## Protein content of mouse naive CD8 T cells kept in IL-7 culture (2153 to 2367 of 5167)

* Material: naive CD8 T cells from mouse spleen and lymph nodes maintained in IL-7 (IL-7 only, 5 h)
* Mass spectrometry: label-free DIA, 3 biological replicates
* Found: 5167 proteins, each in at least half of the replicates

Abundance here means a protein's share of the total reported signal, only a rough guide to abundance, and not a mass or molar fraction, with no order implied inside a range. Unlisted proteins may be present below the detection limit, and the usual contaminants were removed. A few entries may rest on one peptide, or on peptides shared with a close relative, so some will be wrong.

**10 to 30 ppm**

| gene | accession | name |
| --- | --- | --- |
| Abcb7 | Q61102 | Iron-sulfur clusters transporter ABCB7, mitochondrial |
| Acad8 | Q9D7B6 | Isobutyryl-CoA dehydrogenase, mitochondrial |
| Acap2 | Q6ZQK5 | Arf-GAP with coiled-coil, ANK repeat and PH domain-containing protein 2 |
| Acbd3 | Q8BMP6 | Golgi resident protein GCP60 |
| Acot7 | Q91V12 | Cytosolic acyl coenzyme A thioester hydrolase |
| Agpat3 | Q9D517 | 1-acyl-sn-glycerol-3-phosphate acyltransferase gamma |
| Agps | Q8C0I1 | Alkyldihydroxyacetonephosphate synthase, peroxisomal |
| Akr1c13 | Q8VC28 | Aldo-keto reductase family 1 member C13 |
| Aldh1b1 | Q9CZS1 | Aldehyde dehydrogenase X, mitochondrial |
| Aldh2 | P47738 | Aldehyde dehydrogenase, mitochondrial |
| Aldh6a1 | Q9EQ20 | Methylmalonate-semialdehyde/malonate-semialdehyde dehydrogenase [acylating], mitochondrial |
| Asf1a | Q9CQE6 | Histone chaperone ASF1A |
| Atad2b | E9Q166 | ATPase family, AAA domain-containing 2B |
| Atf7ip | Q7TT18 | Activating transcription factor 7-interacting protein 1 |
| Atp6v1g1 | Q9CR51 | V-type proton ATPase subunit G 1 |
| Aup1 | P70295 | Lipid droplet-regulating VLDL assembly factor AUP1 |
| Babam2 | Q8K3W0 | BRISC and BRCA1-A complex member 2 |
| Bag5 | Q8CI32 | BAG family molecular chaperone regulator 5 |
| Bag6 | Q9Z1R2 | Large proline-rich protein BAG6 |
| Banf1 | O54962 | Barrier-to-autointegration factor |
| Basp1 | Q91XV3 | Brain acid soluble protein 1 |
| Bphl | Q8R164 | Serine hydrolase BPHL |
| Brd7 | O88665 | Bromodomain-containing protein 7 |
| Card11 | Q8CIS0 | Caspase recruitment domain-containing protein 11 |
| Ccdc86 | Q9JJ89 | Coiled-coil domain-containing protein 86 |
| Ccz1 | Q8C1Y8 | Vacuolar fusion protein CCZ1 homolog |
| Cd84 | Q18PI6 | SLAM family member 5 |
| Cdk13 | Q69ZA1 | Cyclin-dependent kinase 13 |
| Cdk9 | Q99J95 | Cyclin-dependent kinase 9 |
| Celf1 | P28659 | CUGBP Elav-like family member 1 |
| Chmp2a | Q9DB34 | Charged multivesicular body protein 2a |
| Clec2d | Q91V08 | C-type lectin domain family 2 member D |
| Cops2 | P61202 | COP9 signalosome complex subunit 2 |
| Crot | Q9DC50 | Peroxisomal carnitine O-octanoyltransferase |
| Ctsl | P06797 | Procathepsin L |
| Cwf19l1 | Q8CI33 | CWF19-like protein 1 |
| Dctn3 | Q9Z0Y1 | Dynactin subunit 3 |
| Dcun1d1 | Q9QZ73 | DCN1-like protein 1 |
| Ddi2 | A2ADY9 | Protein DDI1 homolog 2 |
| Ddx24 | Q9ESV0 | ATP-dependent RNA helicase DDX24 |
| Ddx31 | Q6NZQ2 | ATP-dependent DNA helicase DDX31 |
| Ddx51 | Q6P9R1 | ATP-dependent RNA helicase DDX51 |
| Ddx52 | Q8K301 | Probable ATP-dependent RNA helicase DDX52 |
| Ddx56 | Q9D0R4 | Probable ATP-dependent RNA helicase DDX56 |
| Decr1 | Q9CQ62 | 2,4-dienoyl-CoA reductase [(3E)-enoyl-CoA-producing], mitochondrial |
| Dffb | O54788 | DNA fragmentation factor subunit beta |
| Dgkz | Q80UP3 | Diacylglycerol kinase zeta |
| Dhrs7 | Q9CXR1 | Dehydrogenase/reductase SDR family member 7 |
| Dhx57 | Q6P5D3 | Putative ATP-dependent RNA helicase DHX57 |
| Dimt1 | Q9D0D4 | Dimethyladenosine transferase |
| Dmap1 | Q9JI44 | DNA methyltransferase 1-associated protein 1 |
| Dnajc3 | Q91YW3 | DnaJ homolog subfamily C member 3 |
| Dpm1 | O70152 | Dolichol-phosphate mannosyltransferase subunit 1 |
| Drg1 | P32233 | Developmentally-regulated GTP-binding protein 1 |
| Dstn | Q9R0P5 | Destrin |
| Ech1 | O35459 | Delta(3,5)-Delta(2,4)-dienoyl-CoA isomerase, mitochondrial |
| Ecsit | Q9QZH6 | Evolutionarily conserved signaling intermediate in Toll pathway, mitochondrial |
| Eed | Q921E6 | Polycomb protein EED |
| Elf2 | Q9JHC9 | ETS-related transcription factor Elf-2 |
| Ero1a | Q8R180 | ERO1-like protein alpha |
| Fabp5 | Q05816 | Fatty acid-binding protein 5 |
| Faim | Q9WUD8 | Fas apoptotic inhibitory molecule 1 |
| Fdps | Q920E5 | Farnesyl pyrophosphate synthase |
| Ftsj3 | Q9DBE9 | pre-rRNA 2'-O-ribose RNA methyltransferase FTSJ3 |
| Galnt2 | Q6PB93 | Polypeptide N-acetylgalactosaminyltransferase 2 |
| Gapvd1 | Q6PAR5 | GTPase-activating protein and VPS9 domain-containing protein 1 |
| Glrx | Q9QUH0 | Glutaredoxin-1 |
| Gorasp2 | Q99JX3 | Golgi reassembly-stacking protein 2 |
| Gpatch8 | A2A6A1 | G patch domain-containing protein 8 |
| Heatr5b | Q8C547 | HEAT repeat-containing protein 5B |
| Helb | Q6NVF4 | DNA helicase B |
| Hsd17b8 | P50171 | (3R)-3-hydroxyacyl-CoA dehydrogenase |
| Inpp1 | P49442 | Inositol polyphosphate 1-phosphatase |
| IntS13 | Q8QZV7 | Integrator complex subunit 13 |
| Ipo9 | Q91YE6 | Importin-9 |
| Irf2bp2 | E9Q1P8 | Interferon regulatory factor 2-binding protein 2 |
| Irgm1 | Q60766 | Immunity-related GTPase family M protein 1 |
| Itgb1 | P09055 | Integrin beta-1 |
| Klf13 | Q9JJZ6 | Krueppel-like factor 13 |
| Kri1 | Q8VDQ9 | Protein KRI1 homolog |
| Lancl1 | O89112 | Glutathione S-transferase LANCL1 |
| Lgals3bp | Q07797 | Galectin-3-binding protein |
| Lpcat3 | Q91V01 | Lysophospholipid acyltransferase 5 |
| Lrch4 | Q921G6 | Leucine-rich repeat and calponin homology domain-containing protein 4 |
| Malt1 | Q2TBA3 | Mucosa-associated lymphoid tissue lymphoma translocation protein 1 homolog |
| Mapk3 | Q63844 | Mitogen-activated protein kinase 3 |
| Mbd1 | Q9Z2E2 | Methyl-CpG-binding domain protein 1 |
| Med12 | A2AGH6 | Mediator of RNA polymerase II transcription subunit 12 |
| Mepce | Q8K3A9 | 7SK snRNA methylphosphate capping enzyme |
| Metap2 | O08663 | Methionine aminopeptidase 2 |
| Mideas | E9Q2I4 | ELM2 and Myb/SANT-like domain-containing 1 |
| Mrps5 | Q99N87 | Small ribosomal subunit protein uS5m |
| Mrps9 | Q9D7N3 | Small ribosomal subunit protein uS9m |
| Mycbp | Q9EQS3 | c-Myc-binding protein |
| Nckap1 | P28660 | Nck-associated protein 1 |
| Ndufs4 | Q9CXZ1 | NADH dehydrogenase [ubiquinone] iron-sulfur protein 4, mitochondrial |
| Ndufv2 | Q9D6J6 | NADH dehydrogenase [ubiquinone] flavoprotein 2, mitochondrial |
| Nfkb2 | Q9WTK5 | Nuclear factor NF-kappa-B p100 subunit |
| Nif3l1 | Q9EQ80 | NIF3-like protein 1 |
| Nol8 | Q3UHX0 | Nucleolar protein 8 |
| Nomo1 | Q6GQT9 | BOS complex subunit NOMO1 |
| Npm3 | Q9CPP0 | Nucleoplasmin-3 |
| Nrdc | Q8BHG1 | Nardilysin |
| Nup37 | Q9CWU9 | Nucleoporin Nup37 |
| Nup43 | P59235 | Nucleoporin Nup43 |
| Oard1 | Q8R5F3 | ADP-ribose glycohydrolase OARD1 |
| Otud4 | B2RRE7 | OTU domain-containing protein 4 |
| Otulin | Q3UCV8 | Ubiquitin thioesterase otulin |
| Oxsm | Q9D404 | 3-oxoacyl-[acyl-carrier-protein] synthase, mitochondrial |
| Parl | Q5XJY4 | Presenilin-associated rhomboid-like protein, mitochondrial |
| Parp14 | Q2EMV9 | Protein mono-ADP-ribosyltransferase PARP14 |
| Parp9 | Q8CAS9 | Protein mono-ADP-ribosyltransferase PARP9 |
| Pccb | Q99MN9 | Propionyl-CoA carboxylase beta chain, mitochondrial |
| Pgm3 | Q9CYR6 | Phosphoacetylglucosamine mutase |
| Pgrmc2 | Q80UU9 | Membrane-associated progesterone receptor component 2 |
| Phf8 | Q80TJ7 | Histone lysine demethylase PHF8 |
| Plekha2 | Q9ERS5 | Pleckstrin homology domain-containing family A member 2 |
| Plekho2 | Q8K124 | Pleckstrin homology domain-containing family O member 2 |
| Pogz | Q8BZH4 | Pogo transposable element with ZNF domain |
| Pop1 | Q8K205 | Processing of 1, ribonuclease P/MRP family, (S. cerevisiae) |
| Ppa2 | Q91VM9 | Inorganic pyrophosphatase 2, mitochondrial |
| Ppp1r14b | Q62084 | Protein phosphatase 1 regulatory subunit 14B |
| Ppp1r7 | Q3UM45 | Protein phosphatase 1 regulatory subunit 7 |
| Ppp4r3a | Q6P2K6 | Serine/threonine-protein phosphatase 4 regulatory subunit 3A |
| Ppp4r3b | Q922R5 | Serine/threonine-protein phosphatase 4 regulatory subunit 3B |
| Ppp6c | Q9CQR6 | Serine/threonine-protein phosphatase 6 catalytic subunit |
| Prg2 | Q61878 | Bone marrow proteoglycan |
| Prkcd | P28867 | Protein kinase C delta type |
| Prkrip1 | Q9CWV6 | PRKR-interacting protein 1 |
| Psmd14 | O35593 | 26S proteasome non-ATPase regulatory subunit 14 |
| Psmd8 | Q9CX56 | 26S proteasome non-ATPase regulatory subunit 8 |
| Psme3 | P61290 | Proteasome activator complex subunit 3 |
| Psmg2 | Q9EST4 | Proteasome assembly chaperone 2 |
| Pus7 | Q91VU7 | Pseudouridylate synthase 7 homolog |
| Pwp2 | Q8BU03 | Periodic tryptophan protein 2 homolog |
| Q9CRC3 | Q9CRC3 | UPF0235 protein C15orf40 homolog |
| Rabep2 | Q91WG2 | Rab GTPase-binding effector protein 2 |
| Rabgap1 | A2AWA9 | Rab GTPase-activating protein 1 |
| Rabl3 | Q9D4V7 | Rab-like protein 3 |
| Rai1 | Q61818 | Retinoic acid-induced protein 1 |
| Rbbp7 | Q60973 | Histone-binding protein RBBP7 |
| Rbm4b | Q8VE92 | RNA-binding protein 4B |
| Reps1 | O54916 | RalBP1-associated Eps domain-containing protein 1 |
| Rexo4 | Q6PAQ4 | RNA exonuclease 4 |
| Rfc2 | Q9WUK4 | Replication factor C subunit 2 |
| Rfc3 | Q8R323 | Replication factor C subunit 3 |
| Ric8a | Q3TIR3 | Chaperone Ric-8A |
| Ripk1 | Q60855 | Receptor-interacting serine/threonine-protein kinase 1 |
| Rngtt | O55236 | mRNA-capping enzyme |
| Rpp40 | Q8R1F9 | Ribonuclease P protein subunit p40 |
| Rps27a | P62983 | Ubiquitin-ribosomal protein eS31 fusion protein |
| Rps29 | P62274 | Small ribosomal subunit protein uS14 |
| Sap130 | Q8BIH0 | Histone deacetylase complex subunit SAP130 |
| Sash3 | Q8K352 | SAM and SH3 domain-containing protein 3 |
| Sbno1 | Q689Z5 | Protein strawberry notch homolog 1 |
| Scrib | Q80U72 | Protein scribble homolog |
| Sec23ip | Q6NZC7 | SEC23-interacting protein |
| Sec63 | Q8VHE0 | Translocation protein SEC63 homolog |
| Setd1a | E9PYH6 | Histone-lysine N-methyltransferase SETD1A |
| Sh3glb1 | Q9JK48 | Endophilin-B1 |
| Sh3glb2 | Q8R3V5 | Endophilin-B2 |
| Slc25a13 | Q9QXX4 | Electrogenic aspartate/glutamate antiporter SLC25A13, mitochondrial |
| Slc25a20 | Q9Z2Z6 | Mitochondrial carnitine/acylcarnitine carrier protein |
| Slx9 | P58468 | Ribosome biogenesis protein SLX9 homolog |
| Smc5 | Q8CG46 | Structural maintenance of chromosomes protein 5 |
| Smc6 | Q924W5 | Structural maintenance of chromosomes protein 6 |
| Smpd4 | Q6ZPR5 | Sphingomyelin phosphodiesterase 4 |
| Spcs1 | Q9D958 | Signal peptidase complex subunit 1 |
| Srp9 | P49962 | Signal recognition particle 9 kDa protein |
| Ss18 | Q62280 | Protein SSXT |
| Ssu72 | Q9CY97 | RNA polymerase II subunit A C-terminal domain phosphatase SSU72 |
| Stag2 | O35638 | Cohesin subunit SA-2 |
| Stat5a | P42230 | Signal transducer and activator of transcription 5A |
| Stx5 | Q8K1E0 | Syntaxin-5 |
| Stx7 | O70439 | Syntaxin-7 |
| Taf4 | A0A2I3BPN6 | TATA-box-binding protein-associated factor 4 |
| Taf6 | Q62311 | Transcription initiation factor TFIID subunit 6 |
| Tbcd | Q8BYA0 | Tubulin-specific chaperone D |
| Thoc1 | Q8R3N6 | THO complex subunit 1 |
| Thoc6 | Q5U4D9 | THO complex subunit 6 homolog |
| Thumpd2 | Q9CZB3 | U6 snRNA (guanine-N(2))-methyltransferase THUMPD2 |
| Tiprl | Q8BH58 | TIP41-like protein |
| Tm9sf3 | Q9ET30 | Transmembrane 9 superfamily member 3 |
| Tmed5 | Q9CXE7 | Transmembrane emp24 domain-containing protein 5 |
| Tmem209 | Q8BRG8 | Transmembrane protein 209 |
| Trim33 | Q99PP7 | E3 ubiquitin-protein ligase TRIM33 |
| Trim34a | Q99PP6 | E3 ubiquitin-protein ligase TRIM34A |
| Trmt112 | Q9DCG9 | Multifunctional methyltransferase subunit TRM112-like protein |
| Tsg101 | Q61187 | Tumor susceptibility gene 101 protein |
| Ttn | A2ASS6 | Titin |
| Tubgcp2 | Q921G8 | Gamma-tubulin complex component 2 |
| Tut4 | B2RX14 | Terminal uridylyltransferase 4 |
| Ubap2 | Q91VX2 | Ubiquitin-associated protein 2 |
| Ubash3a | Q3V3E1 | Ubiquitin-associated and SH3 domain-containing protein A |
| Ublcp1 | Q8BGR9 | Ubiquitin-like domain-containing CTD phosphatase 1 |
| Ubxn7 | Q6P5G6 | UBX domain-containing protein 7 |
| Uckl1 | Q91YL3 | Uridine-cytidine kinase-like 1 |
| Ufc1 | Q9CR09 | Ubiquitin-fold modifier-conjugating enzyme 1 |
| Unc45a | Q99KD5 | Protein unc-45 homolog A |
| Usp19 | Q3UJD6 | Ubiquitin carboxyl-terminal hydrolase 19 |
| Usp47 | Q8BY87 | Ubiquitin carboxyl-terminal hydrolase 47 |
| Utp11 | Q9CZJ1 | Probable U3 small nucleolar RNA-associated protein 11 |
| Utp25 | Q8BTT6 | U3 small nucleolar RNA-associated protein 25 homolog |
| Vat1 | Q62465 | Synaptic vesicle membrane protein VAT-1 homolog |
| Vkorc1l1 | Q6TEK5 | Vitamin K epoxide reductase complex subunit 1-like protein 1 |
| Vps25 | Q9CQ80 | Vacuolar protein-sorting-associated protein 25 |
| Vti1b | O88384 | Vesicle transport through interaction with t-SNAREs homolog 1B |
| Washc2 | Q6PGL7 | WASH complex subunit 2 |
| Wdr37 | Q8CBE3 | WD repeat-containing protein 37 |
| Wdr48 | Q8BH57 | WD repeat-containing protein 48 |
| Xrcc1 | Q60596 | DNA repair protein XRCC1 |
| Ythdc1 | E9Q5K9 | YTH domain-containing protein 1 |
| Ythdf2 | Q91YT7 | YTH domain-containing family protein 2 |
| Znf148 | Q61624 | Zinc finger protein 148 |
| Zzef1 | Q5SSH7 | Zinc finger ZZ-type and EF-hand domain-containing protein 1 |